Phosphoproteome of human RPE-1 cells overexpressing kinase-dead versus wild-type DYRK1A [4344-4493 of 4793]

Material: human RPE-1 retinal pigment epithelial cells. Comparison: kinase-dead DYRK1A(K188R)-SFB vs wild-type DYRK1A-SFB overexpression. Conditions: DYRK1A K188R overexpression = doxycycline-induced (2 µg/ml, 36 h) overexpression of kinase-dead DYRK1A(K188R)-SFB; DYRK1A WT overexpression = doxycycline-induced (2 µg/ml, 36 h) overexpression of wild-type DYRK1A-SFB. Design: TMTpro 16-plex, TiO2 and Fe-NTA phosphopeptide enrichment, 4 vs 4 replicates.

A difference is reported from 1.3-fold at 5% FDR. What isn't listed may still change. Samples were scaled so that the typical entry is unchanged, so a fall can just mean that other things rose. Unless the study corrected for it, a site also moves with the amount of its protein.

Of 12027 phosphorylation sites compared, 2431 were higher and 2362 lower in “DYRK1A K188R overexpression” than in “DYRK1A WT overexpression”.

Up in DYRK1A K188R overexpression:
Gene	Residue	Protein id	Protein name	Fold	Consistent replicates
KRI1	S639	Q8N9T8	Protein KRI1 homolog	1.4x	4/4
CBX5	S110	P45973	Chromobox protein homolog 5	1.4x	4/4
PLEKHG3	S640	A1L390	Pleckstrin homology domain-containing family G member 3	1.4x	4/4
TP53BP1	S523	Q12888	TP53-binding protein 1	1.4x	4/4
BCL9L	S1480	Q86UU0	B-cell CLL/lymphoma 9-like protein	1.4x	4/4
BRD4	S1117	O60885	Bromodomain-containing protein 4	1.4x	4/4
BBX	S704	Q8WY36	HMG box transcription factor BBX	1.4x	4/4
PABIR2	S58	Q7Z309	PABIR family member 2	1.4x	4/4
PRDM2	S747	Q13029	PR domain zinc finger protein 2	1.4x	4/4
VIM	S51	P08670	Vimentin	1.4x	4/4
OPTN	S173	Q96CV9	Optineurin	1.4x	4/4
JUND	S90	P17535	Transcription factor JunD	1.4x	4/4
RAPGEF2	S1080	Q9Y4G8	Rap guanine nucleotide exchange factor 2	1.4x	4/4
PIKFYVE	S105	Q9Y2I7	1-phosphatidylinositol 3-phosphate 5-kinase	1.4x	4/4
MPHOSPH10	S61	O00566	U3 small nucleolar ribonucleoprotein protein MPP10	1.4x	4/4
MATR3	S9	P43243	Matrin-3	1.4x	4/4
C9orf173	T75 and/or Y76 and/or T79	A0A087WTN1	Sperm-tail PG-rich repeat containing 3	1.4x	4/4
ANP32B	T244	Q92688	Acidic leucine-rich nuclear phosphoprotein 32 family member B	1.4x	4/4
MAP7D1	S460	Q3KQU3	MAP7 domain-containing protein 1	1.4x	4/4
RGPD5	S781	Q99666	RANBP2-like and GRIP domain-containing protein 5/6	1.4x	4/4
LPIN1	S887	Q14693	Phosphatidate phosphatase LPIN1	1.4x	4/4
MAP4K2	S385	Q12851	Mitogen-activated protein kinase kinase kinase kinase 2	1.4x	4/4
HOOK3	S238	Q86VS8	Protein Hook homolog 3	1.4x	4/4
EML4	S138	Q9HC35	Echinoderm microtubule-associated protein-like 4	1.4x	4/4
CDK17	S180	Q00537	Cyclin-dependent kinase 17	1.4x	4/4
SPAG1	S418	Q07617	Sperm-associated antigen 1	1.4x	4/4
MARK2	S619	Q7KZI7	Serine/threonine-protein kinase MARK2	1.4x	4/4
TMPO	S250	P42167	Lamina-associated polypeptide 2, isoforms beta/gamma	1.4x	4/4
RANBP3	S27	Q9H6Z4	Ran-binding protein 3	1.4x	4/4
RBMX	S315	P38159	RNA-binding motif protein, X chromosome	1.4x	4/4
RC3H2	S808	Q9HBD1	Roquin-2	1.4x	4/4
SPATS2L	S455	Q9NUQ6	SPATS2-like protein	1.4x	4/4
HIVEP1	S2326	F5H212	Zinc finger protein 40	1.4x	4/4
TJP2	S244	Q9UDY2	Tight junction protein ZO-2	1.4x	4/4
MYBBP1A	T1239	Q9BQG0	Myb-binding protein 1A	1.4x	4/4
TRIM32	S339	Q13049	E3 ubiquitin-protein ligase TRIM32	1.4x	4/4
VIM	Y61	P08670	Vimentin	1.4x	4/4
INTS9	S572	Q9NV88	Integrator complex subunit 9	1.4x	4/4
SBNO1	S807	A3KN83	Protein strawberry notch homolog 1	1.4x	4/4
ARHGAP29	S176	Q52LW3	Rho GTPase-activating protein 29	1.4x	4/4
FTSJ1	S271	Q9UET6	Putative tRNA (cytidine(32)/guanosine(34)-2'-O)-methyltransferase	1.4x	4/4
FOXC2	S288	Q99958	Forkhead box protein C2	1.4x	4/4
ERC1	S41	Q8IUD2	ELKS/Rab6-interacting/CAST family member 1	1.4x	4/4
NDEL1	S231	Q9GZM8	Nuclear distribution protein nudE-like 1	1.4x	4/4
IRS1	S636	P35568	Insulin receptor substrate 1	1.4x	4/4
CRYBG3	S636	Q68DQ2	Very large A-kinase anchor protein	1.4x	4/4
MYL12A	S19	P19105	Myosin regulatory light chain 12A	1.4x	4/4
LAS1L	S523	Q9Y4W2	Ribosomal biogenesis protein LAS1L	1.4x	4/4
DENND1A	S473	Q8TEH3	DENN domain-containing protein 1A	1.4x	4/4
AKAP10	S189	O43572	A-kinase anchor protein 10, mitochondrial	1.4x	4/4
BCAR3	S179	O75815	Breast cancer anti-estrogen resistance protein 3	1.4x	4/4
HDLBP	S944	Q00341	Vigilin	1.4x	4/4
SNRK	S518	Q9NRH2	SNF-related serine/threonine-protein kinase	1.4x	4/4
SNAPIN	S133	O95295	SNARE-associated protein Snapin	1.4x	4/4
SMARCC2	S283	Q8TAQ2	SWI/SNF complex subunit SMARCC2	1.4x	4/4
KLF3	S250	P57682	Krueppel-like factor 3	1.4x	4/4
ABL2	S936	P42684	Tyrosine-protein kinase ABL2	1.4x	4/4
ARHGAP29	S559	Q52LW3	Rho GTPase-activating protein 29	1.4x	4/4
CHAMP1	S675	Q96JM3	Chromosome alignment-maintaining phosphoprotein 1	1.4x	4/4
AHNAK	T4430	Q09666	Neuroblast differentiation-associated protein AHNAK	1.4x	4/4
SARNP	S163	P82979	SAP domain-containing ribonucleoprotein	1.4x	4/4
PI4KA	S265	P42356	Phosphatidylinositol 4-kinase alpha	1.4x	4/4
PKN2	T121	Q16513	Serine/threonine-protein kinase N2	1.4x	4/4
H2AX	Y143	P16104	Histone H2AX	1.4x	4/4
SCML2	S511	Q9UQR0	Sex comb on midleg-like protein 2	1.4x	4/4
WASHC2C	S284	Q9Y4E1	WASH complex subunit 2C	1.4x	4/4
CFAP97	S218	Q9P2B7	Cilia- and flagella-associated protein 97	1.4x	4/4
TGS1	S85	Q96RS0	Trimethylguanosine synthase	1.4x	4/4
PLEKHA2	T188	Q9HB19	Pleckstrin homology domain-containing family A member 2	1.4x	4/4
MYH10	S1939	P35580	Myosin-10	1.4x	4/4
ATXN1	S88	P54253	Ataxin-1	1.4x	4/4
NHSL3	T162	Q9P206	NHS-like protein 3	1.4x	4/4
SUN2	S110 and/or S116	Q9UH99	SUN domain-containing protein 2	1.4x	4/4
ANKRD11	S1792	Q6UB99	Ankyrin repeat domain-containing protein 11	1.4x	4/4
WDR44	S96	Q5JSH3	WD repeat-containing protein 44	1.4x	4/4

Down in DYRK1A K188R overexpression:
Symbol	Site	Accession	Protein name	Fold	Consistent replicates
AHNAK	S216	Q09666	Neuroblast differentiation-associated protein AHNAK	1.4x	4/4
LMNA	S533	P02545	Prelamin-A/C	1.4x	4/4
RBM15	T568	Q96T37	Putative RNA-binding protein 15	1.4x	4/4
MYLK	S343	Q15746	Myosin light chain kinase, smooth muscle	1.4x	4/4
TEX2	S272	Q8IWB9	Testis-expressed protein 2	1.4x	4/4
SRRM2	S1693	Q9UQ35	Serine/arginine repetitive matrix protein 2	1.4x	4/4
BCL7C	S126	Q8WUZ0	B-cell CLL/lymphoma 7 protein family member C	1.4x	4/4
PIK3C2A	S259	O00443	Phosphatidylinositol 4-phosphate 3-kinase C2 domain-containing subunit alpha	1.4x	4/4
AMOTL2	S540	Q9Y2J4	Angiomotin-like protein 2	1.4x	4/4
DYRK2	S48	Q92630	Dual specificity tyrosine-phosphorylation-regulated kinase 2	1.4x	4/4
TJP1	S212	Q07157	Tight junction protein ZO-1	1.4x	4/4
L1RE1	S18	Q9UN81	LINE-1 retrotransposable element ORF1 protein	1.4x	4/4
FAM83H	S924	Q6ZRV2	Protein FAM83H	1.4x	4/4
RALBP1	S92 and/or S93	Q15311	RalA-binding protein 1	1.4x	4/4
PPP3CA	S469	Q08209	Serine/threonine-protein phosphatase	1.4x	4/4
PSAT1	S43	Q9Y617	Phosphoserine aminotransferase	1.4x	4/4
UTP3	S365 and/or S368	Q9NQZ2	Something about silencing protein 10	1.4x	4/4
RALGAPA1	S797	Q6GYQ0	Ral GTPase-activating protein subunit alpha-1	1.4x	4/4
AKAP13	S2500	Q12802	A-kinase anchor protein 13	1.4x	4/4
TPM3	S192	P06753	Tropomyosin alpha-3 chain	1.4x	4/4
MINK1	S763	Q8N4C8	Misshapen-like kinase 1	1.4x	4/4
IGF2R	S2484	P11717	Cation-independent mannose-6-phosphate receptor	1.4x	4/4
MAP1B	T1503	P46821	Microtubule-associated protein 1B	1.4x	4/4
AAK1	T620	Q2M2I8	AP2-associated protein kinase 1	1.4x	4/4
ALDH18A1	S429	P54886	Delta-1-pyrroline-5-carboxylate synthase	1.4x	4/4
AHNAK	S220	Q09666	Neuroblast differentiation-associated protein AHNAK	1.4x	4/4
FAT1	S4476	Q14517	Protocadherin Fat 1	1.3x	4/4
REV1	S1088	Q9UBZ9	DNA repair protein REV1	1.3x	4/4
TMEM11	S13	P17152	Transmembrane protein 11, mitochondrial	1.3x	4/4
PRKAR2A	S78	P13861	cAMP-dependent protein kinase type II-alpha regulatory subunit	1.3x	4/4
REPS1	S170	Q96D71	RalBP1-associated Eps domain-containing protein 1	1.3x	4/4
SPRED1	S317	Q7Z699	Sprouty-related, EVH1 domain-containing protein 1	1.3x	4/4
FRMD8	S408	Q9BZ67	FERM domain-containing protein 8	1.3x	4/4
BEX1	S104	Q9HBH7	Protein BEX1	1.3x	4/4
GBF1	S663	Q92538	Golgi-specific brefeldin A-resistance guanine nucleotide exchange factor 1	1.3x	4/4
EMSY	S1130	Q7Z589	BRCA2-interacting transcriptional repressor EMSY	1.3x	4/4
DMXL2	S1857	Q8TDJ6	DmX-like protein 2	1.3x	4/4
USP10	S576	Q14694	Ubiquitin carboxyl-terminal hydrolase 10	1.3x	4/4
SMN2	S31	B4DP61	Survival motor neuron protein	1.3x	4/4
ASAP1	S843	Q9ULH1	Arf-GAP with SH3 domain, ANK repeat and PH domain-containing protein 1	1.3x	4/4
FOXK1	S257	P85037	Forkhead box protein K1	1.3x	4/4
DSG2	S680	Q14126	Desmoglein-2	1.3x	4/4
HEXIM2	S76	Q96MH2	Protein HEXIM2	1.3x	4/4
G3BP1	S232	Q13283	Ras GTPase-activating protein-binding protein 1	1.3x	4/4
YBX1	S314	P67809	Y-box-binding protein 1	1.3x	4/4
APC	S2724	P25054	Adenomatous polyposis coli protein	1.3x	4/4
FAM83H	S925	Q6ZRV2	Protein FAM83H	1.3x	4/4
ANTXR1	S563	Q9H6X2	Anthrax toxin receptor 1	1.3x	4/4
FRMD6	S334	G3V4T7	FERM domain-containing protein 6	1.3x	4/4
LMNA	S18	P02545	Prelamin-A/C	1.3x	4/4
BOD1L1	S482	Q8NFC6	Biorientation of chromosomes in cell division protein 1-like 1	1.3x	4/4
CDKAL1	S446	Q5VV42	Threonylcarbamoyladenosine tRNA methylthiotransferase	1.3x	4/4
SH3BP1	S544	Q9Y3L3	SH3 domain-binding protein 1	1.3x	4/4
PRRC2A	S761	P48634	Protein PRRC2A	1.3x	4/4
BAIAP2	T360	Q9UQB8	Brain-specific angiogenesis inhibitor 1-associated protein 2	1.3x	4/4
DOCK7	S180	Q96N67	Dedicator of cytokinesis protein 7	1.3x	4/4
PEAK1	S587	Q9H792	Inactive tyrosine-protein kinase PEAK1	1.3x	4/4
AAK1	T606	Q2M2I8	AP2-associated protein kinase 1	1.3x	4/4
IRS2	S560	Q9Y4H2	Insulin receptor substrate 2	1.3x	4/4
PPP1R18	S432	Q6NYC8	Phostensin	1.3x	4/4
VPS26A	S321	O75436	Vacuolar protein sorting-associated protein 26A	1.3x	4/4
RSF1	S1282	Q96T23	Remodeling and spacing factor 1	1.3x	4/4
TNS2	S811	Q63HR2	Tensin-2	1.3x	4/4
VIRMA	S138	Q69YN4	Protein virilizer homolog	1.3x	4/4
ATXN2	S616	Q99700	Ataxin-2	1.3x	4/4
TRA2B	S266	P62995	Transformer-2 protein homolog beta	1.3x	4/4
AHI1	S1123	Q8N157	Jouberin	1.3x	4/4
RBM15	S670	Q96T37	Putative RNA-binding protein 15	1.3x	4/4
SF3B1	T436	O75533	Splicing factor 3B subunit 1	1.3x	4/4
HNRNPM	S575	A0A087X0X3	Heterogeneous nuclear ribonucleoprotein M	1.3x	4/4
NR1H3	S312	Q13133	Nuclear receptor subfamily 1 group H member 3	1.3x	4/4
COPG1	S642	Q9Y678	Coatomer subunit gamma-1	1.3x	4/4
ADAR	T601	P55265	Double-stranded RNA-specific adenosine deaminase	1.3x	4/4
ATF7	S97	P17544	Cyclic AMP-dependent transcription factor ATF-7	1.3x	4/4
CCDC186	S727	Q7Z3E2	Coiled-coil domain-containing protein 186	1.3x	4/4